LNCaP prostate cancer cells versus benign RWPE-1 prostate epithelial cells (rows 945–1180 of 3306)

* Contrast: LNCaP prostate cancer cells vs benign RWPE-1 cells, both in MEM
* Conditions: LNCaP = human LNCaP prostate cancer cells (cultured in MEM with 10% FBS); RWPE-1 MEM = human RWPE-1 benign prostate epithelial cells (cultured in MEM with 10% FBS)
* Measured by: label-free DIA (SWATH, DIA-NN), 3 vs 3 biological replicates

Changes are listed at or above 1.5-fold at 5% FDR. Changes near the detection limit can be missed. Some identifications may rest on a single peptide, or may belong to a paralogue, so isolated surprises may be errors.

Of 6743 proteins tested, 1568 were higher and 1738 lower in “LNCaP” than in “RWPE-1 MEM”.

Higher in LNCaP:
* ABHD5 (1-acylglycerol-3-phosphate O-acyltransferase ABHD5) [Q8WTS1] — 3.4-fold
* PDXP (Chronophin) [Q96GD0] — 3.4-fold
* LAMB2 (Laminin subunit beta-2) [P55268] — 3.4-fold
* PPM1A (Protein phosphatase 1A) [P35813] — 3.4-fold
* TMEM230 (Transmembrane protein 230) [Q96A57] — 3.4-fold
* AASS (Alpha-aminoadipic semialdehyde synthase, mitochondrial) [Q9UDR5] — 3.4-fold
* SEL1L3 (Protein sel-1 homolog 3) [Q68CR1] — 3.4-fold
* MPI (Mannose-6-phosphate isomerase) [P34949] — 3.3-fold
* P4HA1 (Prolyl 4-hydroxylase subunit alpha-1) [P13674] — 3.3-fold
* TMEM205 (Transmembrane protein 205) [Q6UW68] — 3.3-fold
* XPNPEP3 (Xaa-Pro aminopeptidase 3) [Q9NQH7] — 3.3-fold
* PRKD1 (Serine/threonine-protein kinase D1) [Q15139] — 3.3-fold
* ABHD10 (Palmitoyl-protein thioesterase ABHD10, mitochondrial) [Q9NUJ1] — 3.3-fold
* FLYWCH2 (FLYWCH family member 2) [Q96CP2] — 3.3-fold
* TTC19 (Tetratricopeptide repeat protein 19, mitochondrial) [Q6DKK2] — 3.3-fold
* DHRS13 (Dehydrogenase/reductase SDR family member 13) [Q6UX07] — 3.3-fold
* AP1M2 (AP-1 complex subunit mu-2) [Q9Y6Q5] — 3.2-fold
* DCAF16 (DDB1- and CUL4-associated factor 16) [Q9NXF7] — 3.2-fold
* UBFD1 (Ubiquitin domain-containing protein UBFD1) [O14562] — 3.2-fold
* PHYH (Phytanoyl-CoA dioxygenase, peroxisomal) [O14832] — 3.2-fold
* GULP1 (PTB domain-containing engulfment adapter protein 1) [Q9UBP9] — 3.2-fold
* MGAT5 (Alpha-1,6-mannosylglycoprotein 6-beta-N-acetylglucosaminyltransferase A) [Q09328] — 3.2-fold
* PICK1 (PRKCA-binding protein) [Q9NRD5] — 3.2-fold
* OSGEPL1 (tRNA N6-adenosine threonylcarbamoyltransferase, mitochondrial) [Q9H4B0] — 3.2-fold
* PDIA4 (Protein disulfide-isomerase A4) [P13667] — 3.2-fold
* CANT1 (Soluble calcium-activated nucleotidase 1) [Q8WVQ1] — 3.2-fold
* GRK2 (Beta-adrenergic receptor kinase 1) [P25098] — 3.2-fold
* PEBP1 (Phosphatidylethanolamine-binding protein 1) [P30086] — 3.2-fold
* CTBP1 (C-terminal-binding protein 1) [Q13363] — 3.2-fold
* INPP5A (Inositol polyphosphate-5-phosphatase A) [Q14642] — 3.2-fold
* ACP3 (Prostatic acid phosphatase) [P15309] — 3.2-fold
* GLS2 (Glutaminase liver isoform, mitochondrial) [Q9UI32] — 3.2-fold
* PTS (6-pyruvoyl tetrahydrobiopterin synthase) [Q03393] — 3.2-fold
* LIMCH1 (LIM and calponin homology domains-containing protein 1) [Q9UPQ0] — 3.2-fold
* PRMT6 (Protein arginine N-methyltransferase 6) [Q96LA8] — 3.2-fold
* MAN2B2 (Epididymis-specific alpha-mannosidase) [Q9Y2E5] — 3.2-fold
* PTPMT1 (Phosphatidylglycerophosphatase and protein-tyrosine phosphatase 1) [Q8WUK0] — 3.1-fold
* SCAMP4 (Secretory carrier-associated membrane protein 4) [Q969E2] — 3.1-fold
* ERGIC1 (Endoplasmic reticulum-Golgi intermediate compartment protein 1) [Q969X5] — 3.1-fold
* TRMT2A (tRNA (uracil-5-)-methyltransferase homolog A) [Q8IZ69] — 3.1-fold
* CALU (Calumenin) [O43852] — 3.1-fold
* MID1IP1 (Mid1-interacting protein 1) [Q9NPA3] — 3.1-fold
* IFT27 (Intraflagellar transport protein 27 homolog) [Q9BW83] — 3.1-fold
* CIB1 (Calcium and integrin-binding protein 1) [Q99828] — 3.1-fold
* NUDT2 (Bis(5'-nucleosyl)-tetraphosphatase [asymmetrical]) [P50583] — 3.1-fold
* UNG (Uracil-DNA glycosylase) [P13051] — 3.1-fold
* GSR (Glutathione reductase, mitochondrial) [P00390] — 3.1-fold
* CKM (Creatine kinase M-type) [P06732] — 3.1-fold
* PACS1 (Phosphofurin acidic cluster sorting protein 1) [Q6VY07] — 3.1-fold
* MANF (Mesencephalic astrocyte-derived neurotrophic factor) [P55145] — 3.1-fold
* ZNG1A (Zinc-regulated GTPase metalloprotein activator 1A) [Q9BRT8] — 3.1-fold
* RNF14 (E3 ubiquitin-protein ligase RNF14) [Q9UBS8] — 3.1-fold
* APEH (Acylamino-acid-releasing enzyme) [P13798] — 3.1-fold
* MYDGF (Myeloid-derived growth factor) [Q969H8] — 3-fold
* TSPAN13/TSPAN31 (Tetraspanin-13) [O95857] — 3-fold
* NME3 (Nucleoside diphosphate kinase 3) [Q13232] — 3-fold
* WFS1 (Wolframin) [O76024] — 3-fold
* TMEM238 (Transmembrane protein 238) [C9JI98] — 3-fold
* TIMM13 (Mitochondrial import inner membrane translocase subunit Tim13) [Q9Y5L4] — 3-fold
* SDR39U1 (Epimerase family protein SDR39U1) [Q9NRG7] — 3-fold
* ATXN7L3B (Ataxin-7-like protein 3B) [Q96GX2] — 3-fold
* HDDC3 (Guanosine-3',5'-bis(diphosphate) 3'-pyrophosphohydrolase MESH1) [Q8N4P3] — 3-fold
* GCSH (Glycine cleavage system H protein, mitochondrial) [P23434] — 3-fold
* TAMM41 (Phosphatidate cytidylyltransferase, mitochondrial) [Q96BW9] — 3-fold
* TMED3 (Transmembrane emp24 domain-containing protein 3) [Q9Y3Q3] — 3-fold
* GALNT7 (N-acetylgalactosaminyltransferase 7) [Q86SF2] — 3-fold
* MYCBP2 (E3 ubiquitin-protein ligase MYCBP2) [O75592] — 3-fold
* CPNE3 (Copine-3) [O75131] — 3-fold
* DDX28 (Probable ATP-dependent RNA helicase DDX28) [Q9NUL7] — 3-fold
* C11orf54 (Ester hydrolase C11orf54) [Q9H0W9] — 3-fold
* MAD2L1 (Mitotic spindle assembly checkpoint protein MAD2A) [Q13257] — 3-fold
* LETM1 (Mitochondrial proton/calcium exchanger protein) [O95202] — 3-fold
* TMEM177 (Transmembrane protein 177) [Q53S58] — 3-fold
* TIMMDC1 (Complex I assembly factor TIMMDC1, mitochondrial) [Q9NPL8] — 3-fold
* CRELD2 (Protein disulfide isomerase CRELD2) [Q6UXH1] — 3-fold
* FKBP10 (Peptidyl-prolyl cis-trans isomerase FKBP10) [Q96AY3] — 3-fold
* SFXN2 (Sideroflexin-2) [Q96NB2] — 3-fold
* MBLAC1 (Metallo-beta-lactamase domain-containing protein 1) [A4D2B0] — 3-fold
* DESI1 (Desumoylating isopeptidase 1) [Q6ICB0] — 2.9-fold
* COX17 (Cytochrome c oxidase copper chaperone) [Q14061] — 2.9-fold

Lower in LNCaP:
* RNASEL (2-5A-dependent ribonuclease) [Q05823] — 3.3-fold
* CEBPB (CCAAT/enhancer-binding protein beta) [P17676] — 3.3-fold
* GLRX3 (Glutaredoxin-3) [O76003] — 3.3-fold
* NMNAT1 (Nicotinamide/nicotinic acid mononucleotide adenylyltransferase 1) [Q9HAN9] — 3.3-fold
* NABP1 (SOSS complex subunit B2) [Q96AH0] — 3.3-fold
* NAA40 (N-alpha-acetyltransferase 40) [Q86UY6] — 3.3-fold
* CYRIB (CYFIP-related Rac1 interactor B) [Q9NUQ9] — 3.3-fold
* FRY (Protein furry homolog) [Q5TBA9] — 3.3-fold
* CAPN1 (Calpain-1 catalytic subunit) [P07384] — 3.2-fold
* TRIP10 (Cdc42-interacting protein 4) [Q15642] — 3.2-fold
* RXRA (Retinoic acid receptor RXR-alpha) [P19793] — 3.2-fold
* SLC36A1 (Proton-coupled amino acid transporter 1) [Q7Z2H8] — 3.2-fold
* COQ6 (Ubiquinone biosynthesis monooxygenase COQ6, mitochondrial) [Q9Y2Z9] — 3.2-fold
* TNS4 (Tensin-4) [Q8IZW8] — 3.2-fold
* KLC3 (Kinesin light chain 3) [Q6P597] — 3.2-fold
* OSBPL2 (Oxysterol-binding protein-related protein 2) [Q9H1P3] — 3.2-fold
* COTL1 (Coactosin-like protein) [Q14019] — 3.2-fold
* STK3 (Serine/threonine-protein kinase 3) [Q13188] — 3.2-fold
* NOTCH1 (Neurogenic locus notch homolog protein 1) [P46531] — 3.2-fold
* ANKRD13A (Ankyrin repeat domain-containing protein 13A) [Q8IZ07] — 3.2-fold
* FCHO2 (F-BAR domain only protein 2) [Q0JRZ9] — 3.2-fold
* TDRD7 (Tudor domain-containing protein 7) [Q8NHU6] — 3.2-fold
* BICD2 (Protein bicaudal D homolog 2) [Q8TD16] — 3.2-fold
* CAMK2G (Calcium/calmodulin-dependent protein kinase type II subunit gamma) [Q13555] — 3.2-fold
* SMARCA5 (SWI/SNF-related matrix-associated actin-dependent regulator of chromatin subfamily A member 5) [O60264] — 3.2-fold
* EEF1D (Elongation factor 1-delta) [P29692] — 3.2-fold
* CNN2 (Calponin-2) [Q99439] — 3.2-fold
* TRIM16 (Tripartite motif-containing protein 16) [O95361] — 3.2-fold
* PTPN1 (Tyrosine-protein phosphatase non-receptor type 1) [P18031] — 3.1-fold
* NECAP2 (Adaptin ear-binding coat-associated protein 2) [Q9NVZ3] — 3.1-fold
* PPP3CB (Serine/threonine-protein phosphatase 2B catalytic subunit beta isoform) [P16298] — 3.1-fold
* TRIM26 (Tripartite motif-containing protein 26) [Q12899] — 3.1-fold
* SRI (Sorcin) [P30626] — 3.1-fold
* SP100 (Nuclear autoantigen Sp-100) [P23497] — 3.1-fold
* TAP2 (Antigen peptide transporter 2) [Q03519] — 3.1-fold
* ALDH16A1 (Aldehyde dehydrogenase family 16 member A1) [Q8IZ83] — 3.1-fold
* PLCB3 (1-phosphatidylinositol 4,5-bisphosphate phosphodiesterase beta-3) [Q01970] — 3.1-fold
* DLGAP4 (Disks large-associated protein 4) [Q9Y2H0] — 3.1-fold
* HSPA2 (Heat shock-related 70 kDa protein 2) [P54652] — 3.1-fold
* SPATS2L (SPATS2-like protein) [Q9NUQ6] — 3.1-fold
* CYB5R4 (Cytochrome b5 reductase 4) [Q7L1T6] — 3.1-fold
* EMB (Embigin) [Q6PCB8] — 3.1-fold
* PRXL2A (Peroxiredoxin-like 2A) [Q9BRX8] — 3.1-fold
* ARHGEF18 (Rho guanine nucleotide exchange factor 18) [Q6ZSZ5] — 3.1-fold
* AGPAT2 (1-acyl-sn-glycerol-3-phosphate acyltransferase beta) [O15120] — 3-fold
* ZFC3H1 (Zinc finger C3H1 domain-containing protein) [O60293] — 3-fold
* NMT1 (Glycylpeptide N-tetradecanoyltransferase 1) [P30419] — 3-fold
* STX7 (Syntaxin-7) [O15400] — 3-fold
* RABGAP1L (Rab GTPase-activating protein 1-like) [Q5R372] — 3-fold
* SSRP1 (FACT complex subunit SSRP1) [Q08945] — 3-fold
* SUPT16H (FACT complex subunit SPT16) [Q9Y5B9] — 3-fold
* BCAR3 (Breast cancer anti-estrogen resistance protein 3) [O75815] — 3-fold
* NIBAN2 (Protein Niban 2) [Q96TA1] — 3-fold
* CIR1 (Corepressor interacting with RBPJ 1) [Q86X95] — 3-fold
* YTHDC1 (YTH domain-containing protein 1) [Q96MU7] — 3-fold
* CPNE1 (Copine-1) [Q99829] — 3-fold
* CROCC (Rootletin) [Q5TZA2] — 3-fold
* ZNFX1 (NFX1-type zinc finger-containing protein 1) [Q9P2E3] — 3-fold
* GIPC1 (PDZ domain-containing protein GIPC1) [O14908] — 3-fold
* PAK1 (Serine/threonine-protein kinase PAK 1) [Q13153] — 3-fold
* CDCA8 (Borealin) [Q53HL2] — 3-fold
* BAK1 (Bcl-2 homologous antagonist/killer) [Q16611] — 3-fold
* LIMA1 (LIM domain and actin-binding protein 1) [Q9UHB6] — 3-fold
* CSNK1A1 (Casein kinase I isoform alpha) [P48729] — 3-fold
* JUP (Junction plakoglobin) [P14923] — 3-fold
* SH3BP4 (SH3 domain-binding protein 4) [Q9P0V3] — 2.9-fold
* LTA4H (Leukotriene A-4 hydrolase) [P09960] — 2.9-fold
* EXOC6B (Exocyst complex component 6B) [Q9Y2D4] — 2.9-fold
* INF2 (Inverted formin-2) [Q27J81] — 2.9-fold
* PSAP (Prosaposin) [P07602] — 2.9-fold
* ST14 (Suppressor of tumorigenicity 14 protein) [Q9Y5Y6] — 2.9-fold
* PDLIM7 (PDZ and LIM domain protein 7) [Q9NR12] — 2.9-fold
* ERBIN (Erbin) [Q96RT1] — 2.9-fold
* ITPR3 (Inositol 1,4,5-trisphosphate-gated calcium channel ITPR3) [Q14573] — 2.9-fold
* SMDT1 (Essential MCU regulator, mitochondrial) [Q9H4I9] — 2.9-fold
* STRN (Striatin) [O43815] — 2.9-fold
* CLTB (Clathrin light chain B) [P09497] — 2.9-fold
* NPC1 (NPC intracellular cholesterol transporter 1) [O15118] — 2.9-fold
* KYAT1 (Kynurenine--oxoglutarate transaminase 1) [Q16773] — 2.9-fold

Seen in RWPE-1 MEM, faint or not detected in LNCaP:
* FLCN (Folliculin) [Q8NFG4] — 3/3 replicates
* B3GNT2 (N-acetyllactosaminide beta-1,3-N-acetylglucosaminyltransferase 2) [Q9NY97] — 3/3 replicates
* HECA (Headcase protein homolog) [Q9UBI9] — 3/3 replicates
* MACC1 (Metastasis-associated in colon cancer protein 1) [Q6ZN28] — 3/3 replicates
* SULT1E1 (Sulfotransferase 1E1) [P49888] — 3/3 replicates
* TMEM30B (Cell cycle control protein 50B) [Q3MIR4] — 3/3 replicates
* TGFBR1 (TGF-beta receptor type-1) [P36897] — 3/3 replicates
* HLA-E (HLA class I histocompatibility antigen, alpha chain E) [P13747] — 3/3 replicates
* BGN (Biglycan) [P21810] — 3/3 replicates
* GATM (Glycine amidinotransferase, mitochondrial) [P50440] — 3/3 replicates
* TFAP2C (Transcription factor AP-2 gamma) [Q92754] — 3/3 replicates
* PDE5A (cGMP-specific 3',5'-cyclic phosphodiesterase) [O76074] — 3/3 replicates
* MPP1 (55 kDa erythrocyte membrane protein) [Q00013] — 3/3 replicates
* KLF13 (Krueppel-like factor 13) [Q9Y2Y9] — 3/3 replicates
* CARD6 (Caspase recruitment domain-containing protein 6) [Q9BX69] — 3/3 replicates
* PLLP (Plasmolipin) [Q9Y342] — 3/3 replicates
* NHSL1 (NHS-like protein 1) [Q5SYE7] — 3/3 replicates
* JUN (Transcription factor Jun) [P05412] — 3/3 replicates
* NPNT (Nephronectin) [Q6UXI9] — 3/3 replicates
* NID1 (Nidogen-1) [P14543] — 3/3 replicates
* SNX21 (Sorting nexin-21) [Q969T3] — 3/3 replicates
* SLC4A11 (Solute carrier family 4 member 11) [Q8NBS3] — 3/3 replicates
* NOTCH3 (Neurogenic locus notch homolog protein 3) [Q9UM47] — 3/3 replicates
* WWTR1 (WW domain-containing transcription regulator protein 1) [Q9GZV5] — 3/3 replicates
* TMEM51 (Transmembrane protein 51) [Q9NW97] — 3/3 replicates
* COL4A2 (Collagen alpha-2(IV) chain) [P08572] — 3/3 replicates
* PLD1 (Phospholipase D1) [Q13393] — 3/3 replicates
* GJB3 (Gap junction beta-3 protein) [O75712] — 3/3 replicates
* TIMP2 (Metalloproteinase inhibitor 2) [P16035] — 3/3 replicates
* A2ML1 (Alpha-2-macroglobulin-like protein 1) [A8K2U0] — 3/3 replicates
* CRYAA (Alpha-crystallin A chain) [P02489] — 3/3 replicates
* KLRG2 (Killer cell lectin-like receptor subfamily G member 2) [A4D1S0] — 3/3 replicates
* GBP4 (Guanylate-binding protein 4) [Q96PP9] — 3/3 replicates
* RAB38 (Ras-related protein Rab-38) [P57729] — 3/3 replicates
* SIRPA (Tyrosine-protein phosphatase non-receptor type substrate 1) [P78324] — 3/3 replicates
* ARAP3 (Arf-GAP with Rho-GAP domain, ANK repeat and PH domain-containing protein 3) [Q8WWN8] — 3/3 replicates
* MAFF (Transcription factor MafF) [Q9ULX9] — 3/3 replicates
* SVEP1 (Sushi, von Willebrand factor type A, EGF and pentraxin domain-containing protein 1) [Q4LDE5] — 3/3 replicates
* SIK3 (Serine/threonine-protein kinase SIK3) [Q9Y2K2] — 3/3 replicates
* MROH6 (Maestro heat-like repeat-containing protein family member 6) [A6NGR9] — 3/3 replicates
* ANTXR1 (Anthrax toxin receptor 1) [Q9H6X2] — 3/3 replicates
* SP1 (Transcription factor Sp1) [P08047] — 3/3 replicates
* SOX9 (Transcription factor SOX-9) [P48436] — 3/3 replicates
* ANXA9 (Annexin A9) [O76027] — 3/3 replicates
* SUFU (Suppressor of fused homolog) [Q9UMX1] — 3/3 replicates
* TTC7A (Tetratricopeptide repeat protein 7A) [Q9ULT0] — 3/3 replicates
* ADGRG1 (Adhesion G-protein coupled receptor G1) [Q9Y653] — 3/3 replicates
* ABLIM3 (Actin-binding LIM protein 3) [O94929] — 3/3 replicates
* ADGRG2 (Adhesion G-protein coupled receptor G2) [Q8IZP9] — 3/3 replicates
* OBSL1 (Obscurin-like protein 1) [O75147] — 3/3 replicates
* PHIP (PH-interacting protein) [Q8WWQ0] — 3/3 replicates
* RASSF7 (Ras association domain-containing protein 7) [Q02833] — 3/3 replicates
* ZNF629 (Zinc finger protein 629) [Q9UEG4] — 3/3 replicates
* PTEN (Phosphatidylinositol 3,4,5-trisphosphate 3-phosphatase and dual-specificity protein phosphatase PTEN) [P60484] — 3/3 replicates
* PMS2P11 (Putative postmeiotic segregation increased 2-like protein 11) [Q13670] — 3/3 replicates
* GMIP (GEM-interacting protein) [Q9P107] — 3/3 replicates
* B3GNT3 (N-acetyllactosaminide beta-1,3-N-acetylglucosaminyltransferase 3) [Q9Y2A9] — 3/3 replicates
* TMCC3 (Transmembrane and coiled-coil domain protein 3) [Q9ULS5] — 3/3 replicates
* RELB (Transcription factor RelB) [Q01201] — 3/3 replicates
* CPNE2 (Copine-2) [Q96FN4] — 3/3 replicates
* GON4L (GON-4-like protein) [Q3T8J9] — 3/3 replicates
* PPP1R3G (Protein phosphatase 1 regulatory subunit 3G) [B7ZBB8] — 3/3 replicates
* GGACT (Gamma-glutamylaminecyclotransferase) [Q9BVM4] — 3/3 replicates
* ADPRH (ADP-ribosylhydrolase ARH1) [P54922] — 3/3 replicates
* MUC1 (Mucin-1) [P15941] — 3/3 replicates
* SP3 (Transcription factor Sp3) [Q02447] — 3/3 replicates
* AKR7A3 (Aldo-keto reductase family 7 member A3) [O95154] — 3/3 replicates
* NFKBIE (NF-kappa-B inhibitor epsilon) [O00221] — 3/3 replicates
* ABHD3 (Phospholipase ABHD3) [Q8WU67] — 3/3 replicates
* SAMD4A (Protein Smaug homolog 1) [Q9UPU9] — 3/3 replicates
* HYI (Putative hydroxypyruvate isomerase) [Q5T013] — 3/3 replicates
* PRODH (Proline dehydrogenase 1, mitochondrial) [O43272] — 3/3 replicates
* ALKBH3 (Alpha-ketoglutarate-dependent dioxygenase alkB homolog 3) [Q96Q83] — 3/3 replicates
* CST6 (Cystatin-M) [Q15828] — 3/3 replicates
* NUDT7 (Peroxisomal coenzyme A diphosphatase NUDT7) [P0C024] — 3/3 replicates
* PTP4A2 (Protein tyrosine phosphatase type IVA 2) [Q12974] — 3/3 replicates
* TFCP2L1 (Transcription factor CP2-like protein 1) [Q9NZI6] — 3/3 replicates